Title: se Pyrimidodiazepine synthase in Drosophila melanogaster

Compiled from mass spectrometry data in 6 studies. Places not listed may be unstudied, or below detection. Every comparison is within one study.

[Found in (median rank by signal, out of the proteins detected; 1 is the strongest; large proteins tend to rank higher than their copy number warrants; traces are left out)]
* head | #390 of 4600 (4 studies, 170 to 500)
* whole body | #1100 of 3100 (1 study)

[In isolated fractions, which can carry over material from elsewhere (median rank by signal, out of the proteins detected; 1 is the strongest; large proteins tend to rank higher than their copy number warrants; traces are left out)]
* brain, mitochondria | #590 of 2000 (1 study)